# Zinc finger and BTB domain-containing protein 32 (ZBTB32) in Homo sapiens

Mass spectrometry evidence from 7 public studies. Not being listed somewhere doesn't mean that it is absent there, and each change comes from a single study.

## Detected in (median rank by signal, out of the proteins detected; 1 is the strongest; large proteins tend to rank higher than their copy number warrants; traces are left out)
  RC-K8 cells [no. 3700 of 7800 (1 study)]
  T2 cells [no. 3200 of 4700 (1 study)]
  lymphoma cell lines [no. 6200 of 9100 (1 study)]

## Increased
  human Huh7 hepatoma cells | 1 mM FAC vs untreated | 2× (n=4)
  human Huh7 hepatoma cells | 10 mM FAC vs untreated | 1.9× (n=4)
  human Huh7 hepatoma cells | 1 mM FAC with copper vs untreated | 2.6× (n=4)
  human Huh7 hepatoma cells | 10 mM FAC with copper vs untreated | 2.3× (n=4)
  IL-2 expanded human MAIT cells isolated from blood and cultured | stimulation (anti-CD3/CD28, IL-12, IL-18, 18 h) vs IL-2 only | 14× (n=4)
  in vitro stimulated primary human T cells | chronic vs acute stimulation at day 6 | 7.3× (n=3)
  in vitro stimulated primary human T cells | chronic vs acute stimulation at day 8 | 5× (n=3)

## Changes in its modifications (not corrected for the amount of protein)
  T189 and/or S191 phosphorylation (Q9Y2Y4): human PANC-1 pancreatic carcinoma cells | vvDD-IL2 vaccinia virus infection vs mock | 2.4× higher (n=4)